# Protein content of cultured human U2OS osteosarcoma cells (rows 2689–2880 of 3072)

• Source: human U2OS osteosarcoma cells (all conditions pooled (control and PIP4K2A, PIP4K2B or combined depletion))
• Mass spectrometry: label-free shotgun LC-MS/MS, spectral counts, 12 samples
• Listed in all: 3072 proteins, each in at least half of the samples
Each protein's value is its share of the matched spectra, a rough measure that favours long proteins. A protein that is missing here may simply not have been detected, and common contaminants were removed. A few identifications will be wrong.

| Rank | Gene | Protein id | Description | Share (ppm) |
| --- | --- | --- | --- | --- |
| 2689 | OSBPL9 | Q96SU4 | Oxysterol-binding protein-related protein 9 | 45 |
| 2690 | ABAT | P80404 | 4-aminobutyrate aminotransferase, mitochondrial | 45 |
| 2691 | ERI3 | O43414 | ERI1 exoribonuclease 3 | 45 |
| 2692 | SP1 | P08047 | Transcription factor Sp1 | 45 |
| 2693 | HIGD2A | Q9BW72 | HIG1 domain family member 2A, mitochondrial | 45 |
| 2694 | CUL1 | Q13616 | Cullin-1 | 45 |
| 2695 | HSDL1 | Q3SXM5 | Inactive hydroxysteroid dehydrogenase-like protein 1 | 45 |
| 2696 | ZRANB2 | O95218 | Zinc finger Ran-binding domain-containing protein 2 | 45 |
| 2697 | PURB | Q96QR8 | Transcriptional regulator protein Pur-beta | 45 |
| 2698 | COMMD2 | Q86X83 | COMM domain-containing protein 2 | 45 |
| 2699 | DDX49 | Q9Y6V7 | Probable ATP-dependent RNA helicase DDX49 | 45 |
| 2700 | DHX29 | Q7Z478 | ATP-dependent RNA helicase DHX29 | 45 |
| 2701 | PARN | O95453 | Poly(A)-specific ribonuclease PARN | 45 |
| 2702 | NEXN | Q0ZGT2 | Nexilin | 45 |
| 2703 | ALG2 | Q9H553 | Alpha-1,3/1,6-mannosyltransferase ALG2 | 45 |
| 2704 | THBS1 | P07996 | Thrombospondin-1 | 45 |
| 2705 | CCDC22 | O60826 | Coiled-coil domain-containing protein 22 | 45 |
| 2706 | VKORC1L1 | Q8N0U8 | Vitamin K epoxide reductase complex subunit 1-like protein 1 | 45 |
| 2707 | UFC1 | Q9Y3C8 | Ubiquitin-fold modifier-conjugating enzyme 1 | 45 |
| 2708 | MORC2 | Q9Y6X9 | ATPase MORC2 | 45 |
| 2709 | MRPL17 | Q9NRX2 | Large ribosomal subunit protein bL17m | 45 |
| 2710 | AASS | Q9UDR5 | Alpha-aminoadipic semialdehyde synthase, mitochondrial | 45 |
| 2711 | GATAD2A | Q86YP4 | Transcriptional repressor p66-alpha | 45 |
| 2712 | TTC1 | Q99614 | Tetratricopeptide repeat protein 1 | 45 |
| 2713 | MFF | Q9GZY8 | Mitochondrial fission factor | 45 |
| 2714 | PARD6B | Q9BYG5 | Partitioning defective 6 homolog beta | 45 |
| 2715 | ATP6V1D | Q9Y5K8 | V-type proton ATPase subunit D | 45 |
| 2716 | RAF1 | P04049 | RAF proto-oncogene serine/threonine-protein kinase | 45 |
| 2717 | CPPED1 | Q9BRF8 | Serine/threonine-protein phosphatase CPPED1 | 45 |
| 2718 | EXOSC5 | Q9NQT4 | Exosome complex component RRP46 | 45 |
| 2719 | CDC123 | O75794 | Translation initiation factor eIF2 assembly protein | 45 |
| 2720 | RIMOC1 | A6NDU8 | RAB7A-interacting MON1-CCZ1 complex subunit 1 | 45 |
| 2721 | PLEKHO2 | Q8TD55 | Pleckstrin homology domain-containing family O member 2 | 45 |
| 2722 | OSBPL3 | Q9H4L5 | Oxysterol-binding protein-related protein 3 | 45 |
| 2723 | ICE1 | Q9Y2F5 | Little elongation complex subunit 1 | 45 |
| 2724 | UBE3A | Q05086 | Ubiquitin-protein ligase E3A | 45 |
| 2725 | SLC5A6 | Q9Y289 | Sodium-dependent multivitamin transporter | 45 |
| 2726 | PRKAB1 | Q9Y478 | 5'-AMP-activated protein kinase subunit beta-1 | 45 |
| 2727 | HIKESHI | Q53FT3 | Protein Hikeshi | 45 |
| 2728 | GLB1 | P16278 | Beta-galactosidase | 45 |
| 2729 | ACYP1 | P07311 | Acylphosphatase-1 | 45 |
| 2730 | TGFB1I1 | O43294 | Transforming growth factor beta-1-induced transcript 1 protein | 45 |
| 2731 | PDLIM1 | O00151 | PDZ and LIM domain protein 1 | 45 |
| 2732 | GNA11 | P29992 | Guanine nucleotide-binding protein subunit alpha-11 | 45 |
| 2733 | AGL | P35573 | Glycogen debranching enzyme | 44 |
| 2734 | GPN1 | Q9HCN4 | GPN-loop GTPase 1 | 44 |
| 2735 | AP3S1 | Q92572 | AP-3 complex subunit sigma-1 | 44 |
| 2736 | GTPBP10 | A4D1E9 | GTP-binding protein 10 | 44 |
| 2737 | IRGQ | Q8WZA9 | Immunity-related GTPase family Q protein | 44 |
| 2738 | SEC23IP | Q9Y6Y8 | SEC23-interacting protein | 44 |
| 2739 | MPHOSPH6 | Q99547 | M-phase phosphoprotein 6 | 44 |
| 2740 | ARHGAP5 | Q13017 | Rho GTPase-activating protein 5 | 44 |
| 2741 | WBP2 | Q969T9 | WW domain-binding protein 2 | 44 |
| 2742 | BCAP29 | Q9UHQ4 | B-cell receptor-associated protein 29 | 44 |
| 2743 | SMG9 | Q9H0W8 | Nonsense-mediated mRNA decay factor SMG9 | 44 |
| 2744 | UBE2M | P61081 | NEDD8-conjugating enzyme Ubc12 | 44 |
| 2745 | MEF2D | Q14814 | Myocyte-specific enhancer factor 2D | 44 |
| 2746 | POMK | Q9H5K3 | Protein O-mannose kinase | 44 |
| 2747 | TLK2 | Q86UE8 | Serine/threonine-protein kinase tousled-like 2 | 44 |
| 2748 | TOX4 | O94842 | TOX high mobility group box family member 4 | 44 |
| 2749 | EXOC2 | Q96KP1 | Exocyst complex component 2 | 44 |
| 2750 | SMPD4 | Q9NXE4 | Sphingomyelin phosphodiesterase 4 | 44 |
| 2751 | GNAI1 | P63096 | Guanine nucleotide-binding protein G(i) subunit alpha-1 | 44 |
| 2752 | LPCAT1 | Q8NF37 | Lysophosphatidylcholine acyltransferase 1 | 44 |
| 2753 | RTF1 | Q92541 | RNA polymerase-associated protein RTF1 homolog | 44 |
| 2754 | HECTD1 | Q9ULT8 | E3 ubiquitin-protein ligase HECTD1 | 44 |
| 2755 | PPP1R18 | Q6NYC8 | Phostensin | 44 |
| 2756 | SNX17 | Q15036 | Sorting nexin-17 | 44 |
| 2757 | PPP4R3B | Q5MIZ7 | Serine/threonine-protein phosphatase 4 regulatory subunit 3B | 44 |
| 2758 | CCDC25 | Q86WR0 | Coiled-coil domain-containing protein 25 | 44 |
| 2759 | MRPS30 | Q9NP92 | Large ribosomal subunit protein mL65 | 43 |
| 2760 | POGZ | Q7Z3K3 | Pogo transposable element with ZNF domain | 43 |
| 2761 | ABCB7 | O75027 | Iron-sulfur clusters transporter ABCB7, mitochondrial | 41 |
| 2762 | MRPS15 | P82914 | Small ribosomal subunit protein uS15m | 41 |
| 2763 | GNPDA2 | Q8TDQ7 | Glucosamine-6-phosphate deaminase 2 | 41 |
| 2764 | SAMD4B | Q5PRF9 | Protein Smaug homolog 2 | 41 |
| 2765 | GOLGA2 | Q08379 | Golgin subfamily A member 2 | 41 |
| 2766 | THOC3 | Q96J01 | THO complex subunit 3 | 40 |
| 2767 | KIAA1217 | Q5T5P2 | Sickle tail protein homolog | 40 |
| 2768 | C8orf33 | Q9H7E9 | UPF0488 protein C8orf33 | 40 |
| 2769 | C9orf78 | Q9NZ63 | Splicing factor C9orf78 | 40 |
| 2770 | WASL | O00401 | Actin nucleation-promoting factor WASL | 40 |
| 2771 | SPARC | P09486 | SPARC | 40 |
| 2772 | PLIN2 | Q99541 | Perilipin-2 | 40 |
| 2773 | COL6A1 | P12109 | Collagen alpha-1(VI) chain | 40 |
| 2774 | NELFA | Q9H3P2 | Negative elongation factor A | 40 |
| 2775 | OBSCN | Q5VST9 | Obscurin | 40 |
| 2776 | VPS36 | Q86VN1 | Vacuolar protein-sorting-associated protein 36 | 40 |
| 2777 | LMF2 | Q9BU23 | Lipase maturation factor 2 | 40 |
| 2778 | NCBP3 | Q53F19 | Nuclear cap-binding protein subunit 3 | 40 |
| 2779 | PARP2 | Q9UGN5 | Poly [ADP-ribose] polymerase 2 | 40 |
| 2780 | HYPK | Q9NX55 | Huntingtin-interacting protein K | 40 |
| 2781 | DDAH1 | O94760 | N(G),N(G)-dimethylarginine dimethylaminohydrolase 1 | 40 |
| 2782 | NDC1 | Q9BTX1 | Nucleoporin NDC1 | 40 |
| 2783 | TBC1D4 | O60343 | TBC1 domain family member 4 | 40 |
| 2784 | TTC27 | Q6P3X3 | Tetratricopeptide repeat protein 27 | 40 |
| 2785 | CPT2 | P23786 | Carnitine O-palmitoyltransferase 2, mitochondrial | 40 |
| 2786 | PTBP2 | Q9UKA9 | Polypyrimidine tract-binding protein 2 | 40 |
| 2787 | CIT | O14578 | Citron Rho-interacting kinase | 40 |
| 2788 | NEDD8 | Q15843 | Ubiquitin-like protein NEDD8 | 40 |
| 2789 | MRPL22 | Q9NWU5 | Large ribosomal subunit protein uL22m | 40 |
| 2790 | SCYL1 | Q96KG9 | N-terminal kinase-like protein | 40 |
| 2791 | HSPA13 | P48723 | Heat shock 70 kDa protein 13 | 40 |
| 2792 | UBR7 | Q8N806 | Putative E3 ubiquitin-protein ligase UBR7 | 40 |
| 2793 | PARD3 | Q8TEW0 | Partitioning defective 3 homolog | 39 |
| 2794 | FHL2 | Q14192 | Four and a half LIM domains protein 2 | 39 |
| 2795 | WDR55 | Q9H6Y2 | WD repeat-containing protein 55 | 39 |
| 2796 | PPIL4 | Q8WUA2 | Peptidyl-prolyl cis-trans isomerase-like 4 | 39 |
| 2797 | FAR1 | Q8WVX9 | Fatty acyl-CoA reductase 1 | 39 |
| 2798 | GPT2 | Q8TD30 | Alanine aminotransferase 2 | 39 |
| 2799 | RPS6KA1 | Q15418 | Ribosomal protein S6 kinase alpha-1 | 39 |
| 2800 | C19orf25 | Q9UFG5 | UPF0449 protein C19orf25 | 39 |
| 2801 | GSTT1 | P30711 | Glutathione S-transferase theta-1 | 39 |
| 2802 | BCAT2 | O15382 | Branched-chain-amino-acid aminotransferase, mitochondrial | 39 |
| 2803 | ISG15 | P05161 | Ubiquitin-like protein ISG15 | 39 |
| 2804 | FXN | Q16595 | Frataxin, mitochondrial | 39 |
| 2805 | RBM7 | Q9Y580 | RNA-binding protein 7 | 39 |
| 2806 | HLA-B | P01889 | HLA class I histocompatibility antigen, B alpha chain | 39 |
| 2807 | GNA13 | Q14344 | Guanine nucleotide-binding protein subunit alpha-13 | 39 |
| 2808 | ZFPL1 | O95159 | Zinc finger protein-like 1 | 39 |
| 2809 | ATXN2 | Q99700 | Ataxin-2 | 39 |
| 2810 | ACSL4 | O60488 | Long-chain-fatty-acid--CoA ligase 4 | 39 |
| 2811 | SPATS2 | Q86XZ4 | Spermatogenesis-associated serine-rich protein 2 | 39 |
| 2812 | IRF2BP2 | Q7Z5L9 | Interferon regulatory factor 2-binding protein 2 | 39 |
| 2813 | TSC22D4 | Q9Y3Q8 | TSC22 domain family protein 4 | 39 |
| 2814 | GLG1 | Q92896 | Golgi apparatus protein 1 | 39 |
| 2815 | CKS1B | P61024 | Cyclin-dependent kinases regulatory subunit 1 | 39 |
| 2816 | ASDURF | L0R819 | ASNSD1 upstream open reading frame protein | 39 |
| 2817 | NAF1 | Q96HR8 | H/ACA ribonucleoprotein complex non-core subunit NAF1 | 39 |
| 2818 | SDHC | Q99643 | Succinate dehydrogenase cytochrome b560 subunit, mitochondrial | 39 |
| 2819 | ARFGAP3 | Q9NP61 | ADP-ribosylation factor GTPase-activating protein 3 | 39 |
| 2820 | P3H3 | Q8IVL6 | Prolyl 3-hydroxylase 3 | 39 |
| 2821 | AKAP8 | O43823 | A-kinase anchor protein 8 | 39 |
| 2822 | DHX36 | Q9H2U1 | ATP-dependent DNA/RNA helicase DHX36 | 39 |
| 2823 | NIPSNAP3A | Q9UFN0 | Protein NipSnap homolog 3A | 39 |
| 2824 | FECH | P22830 | Ferrochelatase, mitochondrial | 39 |
| 2825 | MCAT | Q8IVS2 | Malonyl-CoA-acyl carrier protein transacylase, mitochondrial | 39 |
| 2826 | PARP14 | Q460N5 | Protein mono-ADP-ribosyltransferase PARP14 | 39 |
| 2827 | EXOC4 | Q96A65 | Exocyst complex component 4 | 39 |
| 2828 | CDC20 | Q12834 | Cell division cycle protein 20 homolog | 39 |
| 2829 | SETD3 | Q86TU7 | Actin-histidine N-methyltransferase | 39 |
| 2830 | HMGN1 | P05114 | Non-histone chromosomal protein HMG-14 | 39 |
| 2831 | PLEK2 | Q9NYT0 | Pleckstrin-2 | 39 |
| 2832 | LZIC | Q8WZA0 | Protein LZIC | 39 |
| 2833 | ASAP1 | Q9ULH1 | Arf-GAP with SH3 domain, ANK repeat and PH domain-containing protein 1 | 39 |
| 2834 | MECP2 | P51608 | Methyl-CpG-binding protein 2 | 39 |
| 2835 | MYADM | Q96S97 | Myeloid-associated differentiation marker | 38 |
| 2836 | ABHD11 | Q8NFV4 | sn-1-specific diacylglycerol lipase ABHD11 | 38 |
| 2837 | SLC38A2 | Q96QD8 | Sodium-coupled neutral amino acid symporter 2 | 38 |
| 2838 | MRPL55 | Q7Z7F7 | Large ribosomal subunit protein mL55 | 38 |
| 2839 | XPC | Q01831 | DNA repair protein complementing XP-C cells | 38 |
| 2840 | MAPRE2 | Q15555 | Microtubule-associated protein RP/EB family member 2 | 38 |
| 2841 | CRIP2 | P52943 | Cysteine-rich protein 2 | 38 |
| 2842 | USP28 | Q96RU2 | Ubiquitin carboxyl-terminal hydrolase 28 | 38 |
| 2843 | DNAJC17 | Q9NVM6 | DnaJ homolog subfamily C member 17 | 38 |
| 2844 | ZBTB8OS | Q8IWT0 | Protein archease | 36 |
| 2845 | GUK1 | Q16774 | Guanylate kinase | 35 |
| 2846 | CDC23 | Q9UJX2 | Cell division cycle protein 23 homolog | 35 |
| 2847 | RUNX1 | Q01196 | Runt-related transcription factor 1 | 35 |
| 2848 | NCDN | Q9UBB6 | Neurochondrin | 35 |
| 2849 | APIP | Q96GX9 | Methylthioribulose-1-phosphate dehydratase | 35 |
| 2850 | CZIB | Q9NWV4 | CXXC motif containing zinc binding protein | 35 |
| 2851 | ZNF598 | Q86UK7 | E3 ubiquitin-protein ligase ZNF598 | 35 |
| 2852 | ABT1 | Q9ULW3 | Activator of basal transcription 1 | 35 |
| 2853 | WAPL | Q7Z5K2 | Wings apart-like protein homolog | 34 |
| 2854 | GOSR2 | O14653 | Golgi SNAP receptor complex member 2 | 34 |
| 2855 | SZRD1 | Q7Z422 | SUZ RNA-binding domain-containing | 34 |
| 2856 | RPAP1 | Q9BWH6 | RNA polymerase II-associated protein 1 | 34 |
| 2857 | ESYT2 | A0FGR8 | Extended synaptotagmin-2 | 34 |
| 2858 | NEK9 | Q8TD19 | Serine/threonine-protein kinase Nek9 | 34 |
| 2859 | PISD | Q9UG56 | Phosphatidylserine decarboxylase proenzyme, mitochondrial | 34 |
| 2860 | FBXO3 | Q9UK99 | F-box only protein 3 | 34 |
| 2861 | NECAP1 | Q8NC96 | Adaptin ear-binding coat-associated protein 1 | 34 |
| 2862 | EMC4 | Q5J8M3 | ER membrane protein complex subunit 4 | 34 |
| 2863 | FLOT1 | O75955 | Flotillin-1 | 34 |
| 2864 | EED | O75530 | Polycomb protein EED | 34 |
| 2865 | TM9SF2 | Q99805 | Transmembrane 9 superfamily member 2 | 34 |
| 2866 | VPS33B | Q9H267 | Vacuolar protein sorting-associated protein 33B | 34 |
| 2867 | GTF3C4 | Q9UKN8 | General transcription factor 3C polypeptide 4 | 34 |
| 2868 | MAVS | Q7Z434 | Mitochondrial antiviral-signaling protein | 34 |
| 2869 | BCL2L13 | Q9BXK5 | Bcl-2-like protein 13 | 34 |
| 2870 | MAPKAPK3 | Q16644 | MAP kinase-activated protein kinase 3 | 34 |
| 2871 | DCP1A | Q9NPI6 | mRNA-decapping enzyme 1A | 34 |
| 2872 | NDUFAF3 | Q9BU61 | NADH dehydrogenase [ubiquinone] 1 alpha subcomplex assembly factor 3 | 34 |
| 2873 | ALG1 | Q9BT22 | Chitobiosyldiphosphodolichol beta-mannosyltransferase | 34 |
| 2874 | MOCS2 | O96007 | Molybdopterin synthase catalytic subunit | 34 |
| 2875 | INF2 | Q27J81 | Inverted formin-2 | 34 |
| 2876 | MBD3 | O95983 | Methyl-CpG-binding domain protein 3 | 34 |
| 2877 | ERG28 | Q9UKR5 | Ergosterol biosynthetic protein 28 homolog | 34 |
| 2878 | PRKACA | P17612 | cAMP-dependent protein kinase catalytic subunit alpha | 34 |
| 2879 | SP100 | P23497 | Nuclear autoantigen Sp-100 | 34 |
| 2880 | ATP5F1EP2 | Q5VTU8 | ATP synthase subunit epsilon-like protein, mitochondrial | 34 |